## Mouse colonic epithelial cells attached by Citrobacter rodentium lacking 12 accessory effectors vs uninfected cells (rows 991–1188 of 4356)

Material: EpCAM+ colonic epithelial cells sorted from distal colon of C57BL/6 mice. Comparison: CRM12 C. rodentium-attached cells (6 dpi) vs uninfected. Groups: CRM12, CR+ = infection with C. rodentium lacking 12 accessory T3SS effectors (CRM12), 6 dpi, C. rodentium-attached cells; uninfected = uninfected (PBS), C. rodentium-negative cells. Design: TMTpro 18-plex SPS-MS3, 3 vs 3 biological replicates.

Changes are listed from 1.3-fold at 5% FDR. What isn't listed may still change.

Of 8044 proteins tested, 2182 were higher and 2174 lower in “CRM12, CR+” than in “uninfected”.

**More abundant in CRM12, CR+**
gene,protein name,organism,fold change,q
nuoG,NADH-quinone oxidoreductase,Citrobacter rodentium,5-fold,9e-05
ROD_50771,Putative exported protein,Citrobacter rodentium,5-fold,0.0001
ilvG,Acetolactate synthase,Citrobacter rodentium,5-fold,9e-05
ydfG,NADP-dependent L-serine/L-allo-threonine dehydrogenase,Citrobacter rodentium,5-fold,5e-05
minE,Cell division topological specificity factor,Citrobacter rodentium,5-fold,0.0003
hisG,ATP phosphoribosyltransferase,Citrobacter rodentium,4.9-fold,0.0002
proP,Proline/betaine transporter,Citrobacter rodentium,4.9-fold,8e-05
ROD_14501,Putative exported protein,Citrobacter rodentium,4.9-fold,5e-05
ubiK,Ubiquinone biosynthesis accessory factor UbiK,Citrobacter rodentium,4.9-fold,0.0004
acnB,Aconitate hydratase B,Citrobacter rodentium,4.9-fold,0.0002
potF,Putrescine-binding periplasmic protein,Citrobacter rodentium,4.9-fold,8e-05
pckA,Phosphoenolpyruvate carboxykinase (ATP),Citrobacter rodentium,4.9-fold,9e-05
recA,Protein RecA,Citrobacter rodentium,4.9-fold,0.0002
nuoF,NADH-quinone oxidoreductase subunit F,Citrobacter rodentium,4.9-fold,0.0003
dppF,"Dipeptide ABC transporter, ATP-binding protein",Citrobacter rodentium,4.9-fold,0.0001
pyrD,Dihydroorotate dehydrogenase (quinone),Citrobacter rodentium,4.8-fold,0.0003
pcnB,Poly(A) polymerase I,Citrobacter rodentium,4.8-fold,0.0003
Apoa4,Apolipoprotein A-IV,Mus musculus,4.8-fold,0.0003
pyrG,CTP synthase,Citrobacter rodentium,4.8-fold,6e-05
aroP,Aromatic amino acid transport protein,Citrobacter rodentium,4.8-fold,0.003
xthA,Exodeoxyribonuclease III,Citrobacter rodentium,4.8-fold,0.0001
hisA,1-(5-phosphoribosyl)-5-[(5-phosphoribosylamino)methylideneamino] imidazole-4-carboxamide isomerase,Citrobacter rodentium,4.8-fold,0.0007
grxB,Glutaredoxin 2,Citrobacter rodentium,4.8-fold,9e-05
nrdA,Ribonucleoside-diphosphate reductase,Citrobacter rodentium,4.8-fold,0.0004
ROD_p321,Conserved hypothetical plasmid protein,Citrobacter rodentium,4.8-fold,0.0003
clpA,ATP-dependent Clp protease ATP-binding subunit,Citrobacter rodentium,4.7-fold,0.0003
lon,Lon protease,Citrobacter rodentium,4.7-fold,0.0001
dsbC,Thiol:disulfide interchange protein,Citrobacter rodentium,4.7-fold,0.0002
osmC,Peroxiredoxin (Osmotically-inducible protein C),Citrobacter rodentium,4.7-fold,6e-05
lapA,Lipopolysaccharide assembly protein A,Citrobacter rodentium,4.7-fold,0.0001
proX,"Glycine betaine/L-proline ABC transporter,substrate-binding protein",Citrobacter rodentium,4.7-fold,0.0002
rluC,Pseudouridine synthase,Citrobacter rodentium,4.7-fold,0.0001
uspA,Universal stress protein,Citrobacter rodentium,4.7-fold,0.0001
livJ,"Leu/ile/val ABC transporter, substrate-binding protein",Citrobacter rodentium,4.7-fold,0.0002
ubiE,Ubiquinone/menaquinone biosynthesis C-methyltransferase UbiE,Citrobacter rodentium,4.7-fold,0.0002
dcp,Dipeptidyl carboxypeptidase II,Citrobacter rodentium,4.7-fold,0.0001
metB,Cystathionine gamma-synthase,Citrobacter rodentium,4.7-fold,0.0001
ROD_18851,Putative membrane protein,Citrobacter rodentium,4.7-fold,0.0001
tauD,Alpha-ketoglutarate-dependent taurine dioxygenase,Citrobacter rodentium,4.7-fold,0.0002
thiI,tRNA sulfurtransferase,Citrobacter rodentium,4.7-fold,0.0001
mtn,5'-methylthioadenosine/S-adenosylhomocysteine nucleosidase,Citrobacter rodentium,4.7-fold,0.0004
ROD_46191,Lipopolysaccharide export system ATP-binding protein LptB,Citrobacter rodentium,4.7-fold,0.0002
fabH,Beta-ketoacyl-[acyl-carrier-protein] synthase III,Citrobacter rodentium,4.7-fold,0.02
gpmI,"2,3-bisphosphoglycerate-independent phosphoglycerate mutase",Citrobacter rodentium,4.7-fold,0.0002
escD,T3SS structural protein EscD,Citrobacter rodentium,4.6-fold,7e-05
ROD_50501,Putative peptidase,Citrobacter rodentium,4.6-fold,9e-05
ispB,Octaprenyl-diphosphate synthase,Citrobacter rodentium,4.6-fold,0.0005
gpmA,"2,3-bisphosphoglycerate-dependent phosphoglycerate mutase",Citrobacter rodentium,4.6-fold,4e-05
atpG,ATP synthase gamma chain,Citrobacter rodentium,4.6-fold,7e-05
rplW,50S ribosomal protein L23,Citrobacter rodentium,4.6-fold,0.002
relA,GTP pyrophosphokinase,Citrobacter rodentium,4.6-fold,0.0006
rimM,Ribosome maturation factor RimM,Citrobacter rodentium,4.6-fold,0.0006
ROD_35991,Putative exported protein,Citrobacter rodentium,4.6-fold,0.0002
rbfA,Ribosome-binding factor A,Citrobacter rodentium,4.6-fold,0.0002
rbsB,"D-ribose ABC transporter, substrate-binding protein",Citrobacter rodentium,4.6-fold,0.0003
vacJ,Lipoprotein,Citrobacter rodentium,4.6-fold,0.0004
rdgC,Recombination-associated protein RdgC,Citrobacter rodentium,4.6-fold,0.0001
ROD_30111,T3SS component,Citrobacter rodentium,4.6-fold,0.0005
ompT,Protease 7,Citrobacter rodentium,4.6-fold,3e-05
deoD,Purine nucleoside phosphorylase DeoD-type,Citrobacter rodentium,4.6-fold,0.0001
nagB,Glucosamine-6-phosphate deaminase,Citrobacter rodentium,4.6-fold,6e-05
hslO,33 kDa chaperonin,Citrobacter rodentium,4.6-fold,0.0002
rplJ,50S ribosomal protein L10,Citrobacter rodentium,4.6-fold,0.0001
ssuA,"Putative aliphatic sulfonates ABC transporter,substrate-binding protein",Citrobacter rodentium,4.6-fold,0.0002
rpsO,30S ribosomal protein S15,Citrobacter rodentium,4.6-fold,0.0001
dksA,RNA polymerase-binding transcription factor DksA,Citrobacter rodentium,4.6-fold,0.0001
nfnB,Oxygen-insensitive NAD(P)H nitroreductase,Citrobacter rodentium,4.5-fold,0.0002
glmS,Glutamine--fructose-6-phosphate aminotransferase [isomerizing],Citrobacter rodentium,4.5-fold,0.0002
aroF,Phospho-2-dehydro-3-deoxyheptonate aldolase,Citrobacter rodentium,4.5-fold,0.0006
cysG,Siroheme synthase,Citrobacter rodentium,4.5-fold,0.0007
ROD_42551,Putative outer membrane protein,Citrobacter rodentium,4.5-fold,0.0001
nadC,nicotinate-nucleotide diphosphorylase (carboxylating),Citrobacter rodentium,4.5-fold,0.0001
eco,Ecotin,Citrobacter rodentium,4.5-fold,0.0006
sspA,Stringent starvation protein A,Citrobacter rodentium,4.5-fold,0.0009
hslS,Small heat shock protein IbpB,Citrobacter rodentium,4.5-fold,0.0002
Slc3a1,Amino acid transporter heavy chain SLC3A1,Mus musculus,4.5-fold,6e-05
ROD_17311,Protein yciN,Citrobacter rodentium,4.5-fold,0.0006
tolB,Tol-Pal system protein TolB,Citrobacter rodentium,4.5-fold,0.0004
ROD_07101,Type 2 GTP cyclohydrolase I,Citrobacter rodentium,4.4-fold,8e-05
rpsB,30S ribosomal protein S2,Citrobacter rodentium,4.4-fold,6e-05
ppsA,Phosphoenolpyruvate synthase,Citrobacter rodentium,4.4-fold,0.0003
osmY,Osmotically-inducible protein Y,Citrobacter rodentium,4.4-fold,0.0001
guaB,Inosine-5'-monophosphate dehydrogenase,Citrobacter rodentium,4.4-fold,0.0004
rpmA,50S ribosomal protein L27,Citrobacter rodentium,4.4-fold,9e-05
sufC,ABC transport ATP-binding protein (Component of SufBCD complex),Citrobacter rodentium,4.4-fold,0.0001
trpR,Trp operon repressor,Citrobacter rodentium,4.4-fold,0.0003
ROD_46301,Transcriptional regulator,Citrobacter rodentium,4.4-fold,0.0004
ROD_20371,Putative membrane protein,Citrobacter rodentium,4.4-fold,0.0002
ROD_45631,Putative zinc-binding dehydrogenase,Citrobacter rodentium,4.4-fold,0.0004
argC,N-acetyl-gamma-glutamyl-phosphate reductase,Citrobacter rodentium,4.4-fold,0.0005
ndk,Nucleoside diphosphate kinase,Citrobacter rodentium,4.4-fold,9e-05
bglX,Periplasmic beta-glucosidase,Citrobacter rodentium,4.3-fold,0.0007
pemK,mRNA interferase,Citrobacter rodentium,4.3-fold,0.0003
ROD_13261,Putative sodium:dicarboxylate symporter,Citrobacter rodentium,4.3-fold,0.0001
dacC,serine-type D-Ala-D-Ala carboxypeptidase,Citrobacter rodentium,4.3-fold,0.0003
degQ,Periplasmic serine endoprotease DegP-like,Citrobacter rodentium,4.3-fold,0.0009
ROD_07741,Putative phosphatidylethanolamine-binding protein,Citrobacter rodentium,4.3-fold,0.0001
ROD_46291,Putative anti-sigma factor antagonist,Citrobacter rodentium,4.3-fold,0.0002
cydA,Cytochrome d ubiquinol oxidase subunit 1,Citrobacter rodentium,4.3-fold,0.0001

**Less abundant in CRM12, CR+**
gene name,protein,fold change,q
Papss2,Bifunctional 3'-phosphoadenosine 5'-phosphosulfate synthase 2,2.1-fold,5e-05
Mob2,MOB kinase activator 2,2.1-fold,0.0001
Tagln2,Transgelin-2,2.1-fold,5e-05
Tes,Testin,2.1-fold,0.0001
Niban1,Protein Niban 1,2.1-fold,5e-05
Gmip,GEM-interacting protein,2.1-fold,0.0005
Cyp27a1,"Sterol 26-hydroxylase, mitochondrial",2.1-fold,7e-05
Coa7,Cytochrome c oxidase assembly factor 7,2.1-fold,0.0004
Yars1,"Tyrosine--tRNA ligase, cytoplasmic",2.1-fold,6e-05
Gdi2,Rab GDP dissociation inhibitor beta,2.1-fold,5e-05
Ppm1b,Protein phosphatase 1B,2.1-fold,7e-05
Nudt5,ADP-sugar pyrophosphatase,2.1-fold,0.0001
Hsph1,Heat shock protein 105 kDa,2.1-fold,7e-05
Tnpo2,Transportin-2,2.1-fold,0.0002
Gde1,Glycerophosphodiester phosphodiesterase 1,2.1-fold,0.0002
Hrh1,Histamine H1 receptor,2.1-fold,8e-05
Pfas,Phosphoribosylformylglycinamidine synthase,2.1-fold,0.001
Ankrd54,Ankyrin repeat domain-containing protein 54,2.1-fold,0.0002
Ranbp3,Ran-binding protein 3,2.1-fold,0.0001
Bcr,Breakpoint cluster region protein,2.1-fold,0.0002
Ivns1abp,Influenza virus NS1A-binding protein homolog,2.1-fold,0.0003
Endog,"Endonuclease G, mitochondrial",2.1-fold,0.0001
Eml2,Echinoderm microtubule-associated protein-like 2,2.1-fold,0.0001
Arrb1,Beta-arrestin-1,2.1-fold,0.0002
Dhx32,Putative pre-mRNA-splicing factor ATP-dependent RNA helicase DHX32,2.1-fold,7e-05
Fnta,Protein farnesyltransferase/geranylgeranyltransferase type-1 subunit alpha,2.1-fold,0.0006
Osbp,Oxysterol-binding protein 1,2.1-fold,5e-05
Papss1,Bifunctional 3'-phosphoadenosine 5'-phosphosulfate synthase 1,2.1-fold,7e-05
Nedd4l,E3 ubiquitin-protein ligase NEDD4-like,2.1-fold,8e-05
Zbtb8os,Protein archease,2.1-fold,0.0009
Psme1,Proteasome activator complex subunit 1,2.1-fold,5e-05
Casp7,Caspase-7,2.1-fold,0.0001
Anxa3,Annexin A3,2.1-fold,5e-05
Gfus,GDP-L-fucose synthase,2.1-fold,0.0002
Sardh,"Sarcosine dehydrogenase, mitochondrial",2.1-fold,9e-05
Pycard,Apoptosis-associated speck-like protein containing a CARD,2.1-fold,5e-05
Aoc1,Diamine oxidase [copper-containing],2.1-fold,5e-05
Rgl3,Ral guanine nucleotide dissociation stimulator-like 3,2.1-fold,0.01
Naip1,Baculoviral IAP repeat-containing protein 1a,2.1-fold,0.0001
Sod3,Extracellular superoxide dismutase [Cu-Zn],2.1-fold,0.002
Vps37c,Vacuolar protein sorting-associated protein 37C,2.1-fold,0.0001
Cbr3,Carbonyl reductase [NADPH] 3,2.1-fold,7e-05
Garem1,GRB2-associated and regulator of MAPK protein,2.1-fold,0.0003
Gopc,Golgi-associated PDZ and coiled-coil motif-containing protein,2.1-fold,0.0001
Glul,Glutamine synthetase,2.1-fold,0.0003
Arpc4,Actin-related protein 2/3 complex subunit 4,2.1-fold,0.0003
Ttll12,Tubulin--tyrosine ligase-like protein 12,2.1-fold,0.002
Sub1,Activated RNA polymerase II transcriptional coactivator p15,2.1-fold,0.0008
Tbca,Tubulin-specific chaperone A,2.1-fold,0.002
Ewsr1,RNA-binding protein EWS,2.1-fold,0.0001
Gsdmc3,Gasdermin-C3,2.1-fold,0.0007
P01660,Ig kappa chain V-III region PC 3741/TEPC 111,2.1-fold,0.02
Hmgb3,High mobility group protein B3,2.1-fold,6e-05
Arpc2,Actin-related protein 2/3 complex subunit 2,2.1-fold,0.0003
Arpc5,Actin-related protein 2/3 complex subunit 5,2.1-fold,0.0002
Vps26a,Vacuolar protein sorting-associated protein 26A,2.1-fold,0.0001
Fcsk,L-fucose kinase,2-fold,0.0001
Ppp2r5a,Serine/threonine-protein phosphatase 2A 56 kDa regulatory subunit alpha isoform,2-fold,0.0001
Avl9,Late secretory pathway protein AVL9 homolog,2-fold,0.0002
Acad10,Acyl-CoA dehydrogenase family member 10,2-fold,7e-05
Tst,Thiosulfate sulfurtransferase,2-fold,6e-05
Crtc2,CREB-regulated transcription coactivator 2,2-fold,0.0001
Tmem102,Transmembrane protein 102,2-fold,0.004
Pggt1b,Geranylgeranyl transferase type-1 subunit beta,2-fold,0.001
Mapk14,Mitogen-activated protein kinase 14,2-fold,7e-05
Ripk1,Receptor-interacting serine/threonine-protein kinase 1,2-fold,0.0002
Czib,CXXC motif containing zinc binding protein,2-fold,0.0006
Sirt3,NAD-dependent protein deacetylase sirtuin-3,2-fold,0.0002
Wipi2,WD repeat domain phosphoinositide-interacting protein 2,2-fold,0.0004
Shmt1,"Serine hydroxymethyltransferase, cytosolic",2-fold,0.0001
Txnip,Thioredoxin-interacting protein,2-fold,0.0003
Sra1,Steroid receptor RNA activator 1,2-fold,0.001
Blmh,Bleomycin hydrolase,2-fold,7e-05
Apex1,DNA repair nuclease/redox regulator APEX1,2-fold,0.0001
Actr2,Actin-related protein 2,2-fold,0.0001
Lrrc1,Leucine-rich repeat-containing protein 1,2-fold,6e-05
Vasp,Vasodilator-stimulated phosphoprotein,2-fold,7e-05
Gpd1l,Glycerol-3-phosphate dehydrogenase 1-like protein,2-fold,6e-05
Impa2,Inositol monophosphatase 2,2-fold,0.002
Mapre1,Microtubule-associated protein RP/EB family member 1,2-fold,6e-05
Abracl,Costars family protein ABRACL,2-fold,0.001
Arhgef18,Rho guanine nucleotide exchange factor 18,2-fold,0.0002
Nfkb1,Nuclear factor NF-kappa-B p105 subunit,2-fold,0.0003
Klb,Beta-klotho,2-fold,0.003
Acot2,"Acyl-coenzyme A thioesterase 2, mitochondrial",2-fold,0.0001
Tnpo1,Transportin-1,2-fold,7e-05
P01878,Ig alpha chain C region,2-fold,0.002
Hnrnpa2b1,Heterogeneous nuclear ribonucleoproteins A2/B1,2-fold,9e-05
Lancl2,LanC-like protein 2,2-fold,0.0001
Cryz,Quinone oxidoreductase,2-fold,8e-05
Arfgap3,ADP-ribosylation factor GTPase-activating protein 3,2-fold,0.0001
Impa1,Inositol monophosphatase 1,2-fold,0.0002
Tpd52,Tumor protein D52,2-fold,0.0002
Ywhaq,14-3-3 protein theta,2-fold,0.0002
Irs2,Insulin receptor substrate 2,2-fold,0.0005
Gna11,Guanine nucleotide-binding protein subunit alpha-11,2-fold,0.0001
Abraxas2,BRISC complex subunit Abraxas 2,2-fold,0.0002
Coro7,Coronin-7,2-fold,0.0001
Serinc5,Serine incorporator 5,2-fold,0.0009